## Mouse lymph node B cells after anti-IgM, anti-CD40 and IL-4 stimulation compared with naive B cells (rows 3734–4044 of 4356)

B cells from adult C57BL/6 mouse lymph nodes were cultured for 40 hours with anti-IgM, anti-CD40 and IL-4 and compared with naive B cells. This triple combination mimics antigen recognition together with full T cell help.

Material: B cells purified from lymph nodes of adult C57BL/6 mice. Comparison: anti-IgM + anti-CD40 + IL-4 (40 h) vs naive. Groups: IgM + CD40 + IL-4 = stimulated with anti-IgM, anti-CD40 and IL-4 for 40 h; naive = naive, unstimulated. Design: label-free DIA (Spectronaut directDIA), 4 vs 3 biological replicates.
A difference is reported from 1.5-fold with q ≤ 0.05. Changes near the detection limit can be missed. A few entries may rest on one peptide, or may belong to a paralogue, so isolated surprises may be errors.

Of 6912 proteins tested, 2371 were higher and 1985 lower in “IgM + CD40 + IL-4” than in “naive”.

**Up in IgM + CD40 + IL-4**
Glutamine--tRNA ligase (Qars1): 1.8x, 4/4 agree
Heat shock protein 105 kDa (Hsph1): 1.8x, 4/4 agree
tRNA (guanine(26)-N(2))-dimethyltransferase (Trmt1): 1.8x, 4/4 agree
eIF5-mimic protein 2 (Bzw1): 1.8x, 4/4 agree
Dolichyl pyrophosphate Glc1Man9GlcNAc2 alpha-1,3-glucosyltransferase (Alg8): 1.8x, 4/4 agree
CAP-Gly domain-containing linker protein 1 (Clip1): 1.8x, 4/4 agree
Pseudouridylate synthase RPUSD2 (Rpusd2): 1.8x, 4/4 agree
Endoplasmic reticulum membrane protein complex subunit 7 (Emc7): 1.8x, 4/4 agree
TNFAIP3-interacting protein 2 (Tnip2): 1.8x, 4/4 agree
Ubiquitin carboxyl-terminal hydrolase 9X (Usp9x): 1.8x, 4/4 agree
Small glutamine-rich tetratricopeptide repeat-containing protein alpha (Sgta): 1.8x, 4/4 agree
E3 ubiquitin-protein ligase DTX3L (Dtx3l): 1.8x, 4/4 agree
Large ribosomal subunit protein uL15m (Mrpl15): 1.8x, 4/4 agree
Transportin-1 (Tnpo1): 1.8x, 4/4 agree
Ornithine aminotransferase, mitochondrial (Oat): 1.8x, 4/4 agree
GPN-loop GTPase 2 (Gpn2): 1.8x, 4/4 agree
RNA-binding motif, single-stranded-interacting protein 1 (Rbms1): 1.8x, 4/4 agree
Bromodomain adjacent to zinc finger domain protein 1A (Baz1a): 1.8x, 4/4 agree
Transcription factor E2-alpha (Tcf3): 1.8x, 4/4 agree
Inactive C-alpha-formylglycine-generating enzyme 2 (Sumf2): 1.8x, 4/4 agree
Small ribosomal subunit protein eS24 (Rps24): 1.8x, 4/4 agree
Bromodomain adjacent to zinc finger domain protein 2A (Baz2a): 1.8x, 4/4 agree
Small ribosomal subunit protein eS28 (Rps28): 1.8x, 4/4 agree
E3 ubiquitin-protein ligase RNF25 (Rnf25): 1.8x, 4/4 agree
Nuclear distribution protein nudE homolog 1 (Nde1): 1.8x, 4/4 agree
40S small subunit processome assembly factor 1 (Fsaf1): 1.8x, 4/4 agree
Protein FAM136A (Fam136a): 1.8x, 4/4 agree
Nucleoporin NUP42 (Nup42): 1.8x, 4/4 agree
Equilibrative nucleoside transporter 3 (Slc29a3): 1.8x, 4/4 agree
Mitogen-activated protein kinase 10 (Mapk10): 1.7x, 4/4 agree
Large ribosomal subunit protein bL9m (Mrpl9): 1.7x, 4/4 agree
Mesencephalic astrocyte-derived neurotrophic factor (Manf): 1.7x, 4/4 agree
PHD finger protein 6 (Phf6): 1.7x, 4/4 agree
Transducin-like enhancer protein 1 (Tle1): 1.7x, 4/4 agree
ATPase WRNIP1 (Wrnip1): 1.7x, 4/4 agree
Lysophospholipid acyltransferase 5 (Lpcat3): 1.7x, 4/4 agree
Ligand-dependent nuclear receptor-interacting factor 1 (Lrif1): 1.7x, 4/4 agree
eIF-2-alpha kinase GCN2 (Eif2ak4): 1.7x, 4/4 agree
N-acetyllactosaminide beta-1,3-N-acetylglucosaminyltransferase 2 (B3GNT2): 1.7x, 4/4 agree
Palmitoyltransferase ZDHHC3 (Zdhhc3): 1.7x, 4/4 agree
Hsc70-interacting protein (St13): 1.7x, 4/4 agree
Peptidyl-prolyl cis-trans isomerase FKBP1A (Fkbp1a): 1.7x, 4/4 agree
Large ribosomal subunit protein uL29m (Mrpl47): 1.7x, 4/4 agree
AP-1 complex subunit sigma-1A (Ap1s1): 1.7x, 4/4 agree
Ubiquitin conjugation factor E4 B (Ube4b): 1.7x, 4/4 agree
E9Ankyrin repeat and KH domain containing 1 (Ankhd1): 1.7x, 4/4 agree
DnaJ homolog subfamily B member 6 (Dnajb6): 1.7x, 4/4 agree
Superkiller complex protein 2 (Skic2): 1.7x, 4/4 agree
ORM1-like protein 1 (Ormdl1): 1.7x, 4/4 agree
Thiosulfate sulfurtransferase/rhodanese-like domain-containing protein 3 (Tstd3): 1.7x, 4/4 agree
Serine/threonine-protein kinase RIO1 (Riok1): 1.7x, 4/4 agree
Testin (Tes): 1.7x, 4/4 agree
Heat shock protein 75 kDa, mitochondrial (Trap1): 1.7x, 4/4 agree
TATA element modulatory factor (Tmf1): 1.7x, 4/4 agree
ER membrane protein complex subunit 2 (Emc2): 1.7x, 4/4 agree
Lipase maturation factor 2 (Lmf2): 1.7x, 4/4 agree
Small ribosomal subunit protein bS1m (Mrps28): 1.7x, 4/4 agree
Endoplasmic reticulum-Golgi intermediate compartment protein 1 (Ergic1): 1.7x, 4/4 agree
Ribosomal oxygenase 1 (Riox1): 1.7x, 4/4 agree
Coiled-coil domain-containing protein 117 (Ccdc117): 1.7x, 4/4 agree
U3 small nucleolar RNA-associated protein 6 homolog (Utp6): 1.7x, 4/4 agree
Nucleoporin p58/p45 (Nup58): 1.7x, 4/4 agree
ATP-dependent RNA helicase DHX29 (Dhx29): 1.7x, 4/4 agree
Importin subunit beta-1 (Kpnb1): 1.7x, 4/4 agree
Protein SPT2 homolog (Spty2d1): 1.7x, 4/4 agree
Tubulin beta-4B chain (Tubb4b): 1.7x, 4/4 agree
Ribonuclease T2-A (Rnaset2a/Rnaset2b): 1.7x, 4/4 agree
Probable arginine--tRNA ligase, mitochondrial (Rars2): 1.7x, 4/4 agree
Mitochondrial import inner membrane translocase subunit TIM44 (Timm44): 1.7x, 4/4 agree
Tubulin alpha-3 chain (Tuba3a): 1.7x, 4/4 agree
Conserved oligomeric Golgi complex subunit 7 (Cog7): 1.7x, 4/4 agree
DNA topoisomerase 3-beta-1 (Top3b): 1.7x, 4/4 agree
RasGAP-activating-like protein 1 (Rasal1): 1.7x, 4/4 agree
tRNA (guanine(6)-N(2))-methyltransferase THUMP3 (Thumpd3): 1.7x, 4/4 agree
Elongator complex protein 2 (Elp2): 1.7x, 4/4 agree
tRNA-specific adenosine deaminase 2 (Adat2): 1.7x, 4/4 agree
B7TatD DNase domain containing 2 (Tatdn2): 1.7x, 4/4 agree
Probable U3 small nucleolar RNA-associated protein 11 (Utp11): 1.7x, 4/4 agree
Polypeptide N-acetylgalactosaminyltransferase 2 (Galnt2): 1.7x, 4/4 agree
Myelin basic protein (Mbp): 1.7x, 4/4 agree
E3 ubiquitin-protein ligase XIAP (Xiap): 1.7x, 4/4 agree
DNA repair protein RAD50 (Rad50): 1.7x, 4/4 agree
Glucosidase 2 subunit beta (Prkcsh): 1.7x, 4/4 agree
ER membrane protein complex subunit 1 (Emc1): 1.7x, 4/4 agree
HAUS augmin-like complex subunit 5 (Haus5): 1.7x, 4/4 agree
DNA/RNA-binding protein KIN17 (Kin): 1.7x, 4/4 agree
Transportin-3 (Tnpo3): 1.7x, 4/4 agree
Ribosomal oxygenase 2 (Riox2): 1.7x, 4/4 agree
Deoxycytidine kinase (Dck): 1.7x, 4/4 agree
Coilin (Coil): 1.7x, 4/4 agree
Periphilin-1 (Pphln1): 1.7x, 4/4 agree
Nuclear pore complex protein Nup160 (Nup160): 1.7x, 4/4 agree
Beta-galactoside alpha-2,6-sialyltransferase 1 (St6gal1): 1.7x, 4/4 agree
Protein PRRC2A (Prrc2a): 1.7x, 4/4 agree
Centrosomal protein of 131 kDa (Cep131): 1.7x, 4/4 agree
Phosphoserine phosphatase (Psph): 1.7x, 4/4 agree
Tubulin--tyrosine ligase-like protein 12 (Ttll12): 1.7x, 4/4 agree
Guanine nucleotide-binding protein-like 1 (Gnl1): 1.7x, 4/4 agree
Dual specificity protein kinase CLK3 (Clk3): 1.7x, 4/4 agree
Interferon-induced, double-stranded RNA-activated protein kinase (Eif2ak2): 1.7x, 4/4 agree
Ubiquitin carboxyl-terminal hydrolase 28 (Usp28): 1.7x, 4/4 agree
BH3-interacting domain death agonist (Bid): 1.7x, 4/4 agree
Nuclear envelope phosphatase-regulatory subunit 1 (Cnep1r1): 1.7x, 4/4 agree
26S proteasome regulatory subunit 6A (Psmc3): 1.7x, 4/4 agree
Tumor necrosis factor receptor superfamily member 13B (Tnfrsf13b): 1.7x, 4/4 agree
DnaJ homolog subfamily A member 1 (Dnaja1): 1.7x, 4/4 agree
26S proteasome non-ATPase regulatory subunit 2 (Psmd2): 1.7x, 4/4 agree
mRNA export factor GLE1 (Gle1): 1.7x, 4/4 agree
Hypoxia up-regulated protein 1 (Hyou1): 1.7x, 4/4 agree
Rho guanine nucleotide exchange factor 2 (Arhgef2): 1.7x, 4/4 agree
Peroxisomal targeting signal 1 receptor (Pex5): 1.7x, 4/4 agree
A26-phosphofructo-2-kinase/fructose-2,6-biphosphatase 3 (Pfkfb3): 1.7x, 4/4 agree
Ribonuclease P protein subunit p29 (Pop4): 1.7x, 4/4 agree
Probable cytosolic iron-sulfur protein assembly protein CIAO1 (Ciao1): 1.7x, 4/4 agree
Transport and Golgi organization protein 1 homolog (Mia3): 1.7x, 4/4 agree
Ectonucleoside triphosphate diphosphohydrolase 1 (Entpd1): 1.7x, 4/4 agree
Small ribosomal subunit protein eS21 (Rps21): 1.7x, 4/4 agree
c-Myc-binding protein (Mycbp): 1.7x, 4/4 agree
Mediator of RNA polymerase II transcription subunit 1 (Med1): 1.7x, 4/4 agree
DNA topoisomerase 3-alpha (Top3a): 1.7x, 4/4 agree
Ashwin (Q922M7): 1.7x, 4/4 agree
RNA N(6)-adenosine-methyltransferase METTL16 (Mettl16): 1.7x, 4/4 agree
Anaphase-promoting complex subunit 11 (Anapc11): 1.7x, 4/4 agree
Transmembrane emp24 domain-containing protein 5 (Tmed5): 1.7x, 4/4 agree
Z-DNA-binding protein 1 (Zbp1): 1.7x, 4/4 agree
Programmed cell death protein 2 (Pdcd2): 1.7x, 4/4 agree
Taperin (Tprn): 1.7x, 4/4 agree
Ubiquitin carboxyl-terminal hydrolase 8 (Usp8): 1.7x, 4/4 agree
Serine/threonine-protein kinase tousled-like 1 (Tlk1): 1.7x, 4/4 agree
Tricarboxylate transport protein, mitochondrial (Slc25a1): 1.7x, 4/4 agree
Enolase-phosphatase E1 (Enoph1): 1.7x, 4/4 agree
CCR4-NOT transcription complex subunit 8 (Cnot8): 1.7x, 4/4 agree
Tubulin-folding cofactor B (Tbcb): 1.7x, 4/4 agree
Presenilin-1 (Psen1): 1.7x, 4/4 agree
Large ribosomal subunit protein eL39 (Rpl39): 1.7x, 4/4 agree
KICSTOR complex protein ITFG2 (Itfg2): 1.7x, 4/4 agree
NudC domain-containing protein 3 (Nudcd3): 1.7x, 4/4 agree
ER membrane protein complex subunit 3 (Emc3): 1.7x, 4/4 agree
Vasculin (Gpbp1): 1.7x, 4/4 agree
Cyclin-L2 (Ccnl2): 1.7x, 4/4 agree
Translation factor Guf1, mitochondrial (Guf1): 1.7x, 4/4 agree
Zinc fingers and homeoboxes protein 2 (Zhx2): 1.7x, 4/4 agree
Mitochondrial potassium channel ATP-binding subunit (Abcb8): 1.7x, 4/4 agree
Inhibitor of Bruton tyrosine kinase (Ibtk): 1.7x, 4/4 agree
Transforming growth factor beta-1 proprotein (Tgfb1): 1.7x, 4/4 agree
Casein kinase II subunit alpha (Csnk2a1): 1.7x, 4/4 agree
Volume-regulated anion channel subunit LRRC8C (Lrrc8c): 1.7x, 4/4 agree
Threonine--tRNA ligase 1, cytoplasmic (Tars1): 1.7x, 4/4 agree
Replication protein A 70 kDa DNA-binding subunit (Rpa1): 1.7x, 4/4 agree
Activity-dependent neuroprotector homeobox protein 2 (Adnp2): 1.7x, 4/4 agree
Histone-binding protein RBBP4 (Rbbp4): 1.7x, 4/4 agree
Mediator of RNA polymerase II transcription subunit 17 (Med17): 1.7x, 4/4 agree
Protein ILRUN (Ilrun): 1.7x, 4/4 agree
Protein jagunal homolog 1 (Jagn1): 1.7x, 4/4 agree
Alpha-ketoglutarate-dependent dioxygenase FTO (Fto): 1.7x, 4/4 agree

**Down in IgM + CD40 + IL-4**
Malonyl-CoA-acyl carrier protein transacylase, mitochondrial (Mcat): 1.7x, 4/4 agree
TBC1 domain family member 5 (Tbc1d5): 1.7x, 4/4 agree
E3 ubiquitin-protein ligase TRIM21 (Trim21): 1.7x, 4/4 agree
EH domain-containing protein 4 (Ehd4): 1.7x, 4/4 agree
WD repeat domain phosphoinositide-interacting protein 4 (Wdr45): 1.7x, 4/4 agree
Protein JTB (Jtb): 1.7x, 4/4 agree
Ras-related protein Rab-21 (Rab21): 1.7x, 4/4 agree
Actin-like protein 6A (Actl6a): 1.7x, 4/4 agree
Lipopolysaccharide-responsive and beige-like anchor protein (Lrba): 1.7x, 4/4 agree
Charged multivesicular body protein 1B1 (Chmp1b1): 1.7x, 4/4 agree
Xaa-Pro aminopeptidase 3 (Xpnpep3): 1.7x, 4/4 agree
CDC42 small effector protein 1 (Cdc42se1): 1.7x, 4/4 agree
Muscleblind-like protein 1 (Mbnl1): 1.7x, 4/4 agree
Ras-related protein Rab-32 (Rab32): 1.7x, 4/4 agree
Mitochondrial peptide methionine sulfoxide reductase (Msra): 1.7x, 4/4 agree
Hydroxysteroid dehydrogenase-like protein 2 (Hsdl2): 1.7x, 4/4 agree
Protein phosphatase 1 regulatory subunit 12A (Ppp1r12a): 1.7x, 4/4 agree
Acidic leucine-rich nuclear phosphoprotein 32 family member B (Anp32b): 1.7x, 4/4 agree
Secretory carrier-associated membrane protein 2 (Scamp2): 1.7x, 4/4 agree
rRNA methyltransferase 1, mitochondrial (Mrm1): 1.7x, 4/4 agree
Uncharacterized protein C1orf50 homolog (Q5EBG8): 1.7x, 4/4 agree
Menin (Men1): 1.7x, 4/4 agree
Glycogen phosphorylase, brain form (Pygb): 1.7x, 4/4 agree
Serine/threonine-protein phosphatase PP1-beta catalytic subunit (Ppp1cb): 1.7x, 4/4 agree
Hematopoietic SH2 domain-containing protein (Hsh2d): 1.7x, 4/4 agree
1,4-alpha-glucan-branching enzyme (Gbe1): 1.7x, 4/4 agree
Acidic fibroblast growth factor intracellular-binding protein (Fibp): 1.7x, 4/4 agree
Myosin regulatory light chain 12B (Myl12b): 1.7x, 4/4 agree
Zinc finger protein 148 (Znf148): 1.7x, 4/4 agree
RNA guanine-N7 methyltransferase activating subunit (Ramac): 1.7x, 4/4 agree
RB1-inducible coiled-coil protein 1 (Rb1cc1): 1.7x, 4/4 agree
AP-1 complex subunit mu-1 (Ap1m1): 1.7x, 4/4 agree
Paired amphipathic helix protein Sin3a (Sin3a): 1.7x, 4/4 agree
Casein kinase I isoform gamma-3 (Csnk1g3): 1.7x, 4/4 agree
Transcription initiation factor TFIID subunit 5 (Taf5): 1.7x, 4/4 agree
Cytochrome c oxidase subunit 5A, mitochondrial (Cox5a): 1.7x, 4/4 agree
Leucine-rich repeat protein SHOC-2 (Shoc2): 1.7x, 4/4 agree
Death-inducer obliterator 1 (Dido1): 1.7x, 4/4 agree
Pre-mRNA-processing factor 19 (Prpf19): 1.7x, 4/4 agree
Transmembrane protein 245 (Tmem245): 1.7x, 4/4 agree
Beta-2-microglobulin (B2m): 1.7x, 4/4 agree
Golgin subfamily A member 4 (Golga4): 1.7x, 4/4 agree
Epsin-3 (Epn3): 1.7x, 4/4 agree
Dehydrogenase/reductase SDR family member 11 (Dhrs11): 1.7x, 4/4 agree
NADH-ubiquinone oxidoreductase chain 1 (Mtnd1): 1.7x, 4/4 agree
DAZ-associated protein 1 (Dazap1): 1.7x, 4/4 agree
Dihydrolipoyl dehydrogenase, mitochondrial (Dld): 1.7x, 4/4 agree
Chitinase domain-containing protein 1 (Chid1): 1.7x, 4/4 agree
Late secretory pathway protein AVL9 homolog (Avl9): 1.7x, 4/4 agree
Dual specificity mitogen-activated protein kinase kinase 3 (Map2k3): 1.7x, 4/4 agree
N-acylneuraminate-9-phosphatase (Nanp): 1.7x, 4/4 agree
F-actin-capping protein subunit alpha-2 (Capza2): 1.7x, 4/4 agree
Signal peptidase complex subunit 2 (Spcs2): 1.7x, 4/4 agree
Short-chain specific acyl-CoA dehydrogenase, mitochondrial (Acads): 1.7x, 4/4 agree
Trafficking protein particle complex subunit 2 (Trappc2): 1.7x, 4/4 agree
Small ubiquitin-related modifier 3 (Sumo3): 1.7x, 4/4 agree
Cleavage and polyadenylation specificity factor subunit 7 (Cpsf7): 1.7x, 4/4 agree
NADH dehydrogenase [ubiquinone] iron-sulfur protein 2, mitochondrial (Ndufs2): 1.7x, 4/4 agree
ATP-dependent RNA helicase A (Dhx9): 1.7x, 4/4 agree
Rapamycin-insensitive companion of mTOR (Rictor): 1.7x, 4/4 agree
SUN domain-containing protein 1 (Sun1): 1.7x, 4/4 agree
TATA-box-binding protein (Tbp): 1.6x, 4/4 agree
Glyoxylate reductase/hydroxypyruvate reductase (Grhpr): 1.6x, 4/4 agree
Rho GDP-dissociation inhibitor 1 (Arhgdia): 1.6x, 4/4 agree
Kinesin light chain 4 (Klc4): 1.6x, 4/4 agree
Transketolase (Tkt): 1.6x, 4/4 agree
Transcriptional repressor protein YY1 (Yy1): 1.6x, 4/4 agree
Protein 4.1 (Epb41): 1.6x, 4/4 agree
Tumor protein D52 (Tpd52): 1.6x, 4/4 agree
5'-nucleotidase domain-containing protein 1 (Nt5dc1): 1.6x, 4/4 agree
2-oxoisovalerate dehydrogenase subunit beta, mitochondrial (Bckdhb): 1.6x, 4/4 agree
Lysosomal Pro-X carboxypeptidase (Prcp): 1.6x, 4/4 agree
Mitogen-activated protein kinase kinase kinase kinase 1 (Map4k1): 1.6x, 4/4 agree
BET1 homolog (Bet1): 1.6x, 4/4 agree
Catalase (Cat): 1.6x, 4/4 agree
Hydroxyacylglutathione hydrolase, mitochondrial (Hagh): 1.6x, 4/4 agree
Cytochrome c oxidase subunit 6C (Cox6c): 1.6x, 4/4 agree
Trafficking protein particle complex subunit 6B (Trappc6b): 1.6x, 4/4 agree
TRAF family member-associated NF-kappa-B activator (Tank): 1.6x, 4/4 agree
WASH complex subunit 2 (Washc2): 1.6x, 4/4 agree
Phosphatidylinositol 4-kinase type 2-alpha (Pi4k2a): 1.6x, 4/4 agree
Pogo transposable element with ZNF domain (Pogz): 1.6x, 4/4 agree
3-hydroxyacyl-CoA dehydrogenase type-2 (Hsd17b10): 1.6x, 4/4 agree
Actin-related protein 6 (Actr6): 1.6x, 4/4 agree
NADPH:adrenodoxin oxidoreductase, mitochondrial (Fdxr): 1.6x, 4/4 agree
Biogenesis of lysosome-related organelles complex 1 subunit 3 (Bloc1s3): 1.6x, 4/4 agree
CD2-associated protein (Cd2ap): 1.6x, 4/4 agree
Succinate--CoA ligase [ADP-forming] subunit beta, mitochondrial (Sucla2): 1.6x, 4/4 agree
E9A kinase (PRKA) anchor protein 11 (Akap11): 1.6x, 4/4 agree
Zinc finger CCHC domain-containing protein 8 (Zcchc8): 1.6x, 4/4 agree
Ataxin-3 (Atxn3): 1.6x, 4/4 agree
DDB1- and CUL4-associated factor 11 (Dcaf11): 1.6x, 4/4 agree
CD209 antigen-like protein B (Cd209b): 1.6x, 4/4 agree
Non-selective voltage-gated ion channel VDAC3 (Vdac3): 1.6x, 4/4 agree
Huntingtin-interacting protein 1 (Hip1): 1.6x, 4/4 agree
AP-1 complex subunit beta-1 (Ap1b1): 1.6x, 4/4 agree
Secretory carrier-associated membrane protein 4 (Scamp4): 1.6x, 4/4 agree
ADP-ribosylation factor-like protein 8B (Arl8b): 1.6x, 4/4 agree
Beta-catenin-like protein 1 (Ctnnbl1): 1.6x, 4/4 agree
Gamma-tubulin complex component 3 (Tubgcp3): 1.6x, 4/4 agree
Zinc finger X-chromosomal protein (Zfx): 1.6x, 4/4 agree
NADH dehydrogenase [ubiquinone] 1 alpha subcomplex subunit 6 (Ndufa6): 1.6x, 4/4 agree
Antigen peptide transporter 2 (Tap2): 1.6x, 4/4 agree
Septin-1 (Septin1): 1.6x, 4/4 agree
BAG family molecular chaperone regulator 5 (Bag5): 1.6x, 4/4 agree
Scaffold attachment factor B2 (Safb2): 1.6x, 4/4 agree
Cytosolic 5'-nucleotidase 3A (Nt5c3a): 1.6x, 4/4 agree
BRISC complex subunit Abraxas 2 (Abraxas2): 1.6x, 4/4 agree
Adenosine 5'-monophosphoramidase HINT3 (Hint3): 1.6x, 4/4 agree
Mitofusin-1 (Mfn1): 1.6x, 4/4 agree
Selenide, water dikinase 2 (Sephs2): 1.6x, 4/4 agree
H/ACA ribonucleoprotein complex subunit 3 (Nop10): 1.6x, 4/4 agree
Phosphoribosyl pyrophosphate synthase-associated protein 1 (Prpsap1): 1.6x, 4/4 agree
Vitamin K epoxide reductase complex subunit 1-like protein 1 (Vkorc1l1): 1.6x, 4/4 agree
Ubiquitin-conjugating enzyme E2 T (Ube2t): 1.6x, 4/4 agree
Forkhead box protein P1 (Foxp1): 1.6x, 4/4 agree
Serine protease HTRA2, mitochondrial (Htra2): 1.6x, 4/4 agree
Mitochondrial antiviral-signaling protein (Mavs): 1.6x, 4/4 agree
Histone deacetylase 4 (Hdac4): 1.6x, 4/4 agree
Oxaloacetate tautomerase FAHD1, mitochondrial (Fahd1): 1.6x, 4/4 agree
CREB-regulated transcription coactivator 2 (Crtc2): 1.6x, 4/4 agree
4'-phosphopantetheine phosphatase (Pank4): 1.6x, 4/4 agree
Dynactin subunit 2 (Dctn2): 1.6x, 4/4 agree
Nucleoside diphosphate kinase homolog 7 (Nme7): 1.6x, 4/4 agree
THO complex subunit 4 (Alyref): 1.6x, 4/4 agree
Zinc finger TRAF-type-containing protein 1 (Zftraf1): 1.6x, 4/4 agree
KH domain-containing RNA-binding protein QKI (Qki): 1.6x, 4/4 agree
Chitobiosyldiphosphodolichol beta-mannosyltransferase (Alg1): 1.6x, 4/4 agree
A0A286Trafficking protein particle complex 8 (Trappc8): 1.6x, 4/4 agree
2-hydroxyacyl-CoA lyase 2 (Ilvbl): 1.6x, 4/4 agree
Cell division control protein 42 homolog (Cdc42): 1.6x, 4/4 agree
Single-stranded DNA-binding protein, mitochondrial (Ssbp1): 1.6x, 4/4 agree
Epidermal growth factor receptor substrate 15-like 1 (Eps15l1): 1.6x, 4/4 agree
Pyridoxal kinase (Pdxk): 1.6x, 4/4 agree
Vacuolar protein sorting-associated protein 33B (Vps33b): 1.6x, 4/4 agree
CCA tRNA nucleotidyltransferase 1, mitochondrial (Trnt1): 1.6x, 4/4 agree
U6 snRNA-associated Sm-like protein LSm4 (Lsm4): 1.6x, 4/4 agree
NADH dehydrogenase [ubiquinone] 1 alpha subcomplex subunit 12 (Ndufa12): 1.6x, 4/4 agree
Acetyl-CoA acetyltransferase, mitochondrial (Acat1): 1.6x, 4/4 agree
3-ketoacyl-CoA thiolase A, peroxisomal (Acaa1a): 1.6x, 4/4 agree
WASH complex subunit 3 (Washc3): 1.6x, 4/4 agree
LETM1 domain-containing protein 1 (Letmd1): 1.6x, 4/4 agree
Rho GTPase-activating protein 1 (Arhgap1): 1.6x, 4/4 agree
Alcohol dehydrogenase class-3 (Adh5): 1.6x, 4/4 agree
Sin3 histone deacetylase corepressor complex component SDS3 (Suds3): 1.6x, 4/4 agree
STARD3 N-terminal-like protein (Stard3nl): 1.6x, 4/4 agree
WD repeat-containing protein 5 (Wdr5): 1.6x, 4/4 agree
Protein TASOR 2 (Tasor2): 1.6x, 4/4 agree
INO80 complex subunit C (Ino80c): 1.6x, 4/4 agree
THUMP domain-containing protein 1 (Thumpd1): 1.6x, 4/4 agree
Protein VAC14 homolog (Vac14): 1.6x, 4/4 agree
Double-strand-break repair protein rad21 homolog (Rad21): 1.6x, 4/4 agree
CXXC-type zinc finger protein 1 (Cxxc1): 1.6x, 4/4 agree
Polypeptide N-acetylgalactosaminyltransferase 1 (Galnt1): 1.6x, 4/4 agree
Negative elongation factor A (Nelfa): 1.6x, 4/4 agree
Succinate--CoA ligase [ADP/GDP-forming] subunit alpha, mitochondrial (Suclg1): 1.6x, 4/4 agree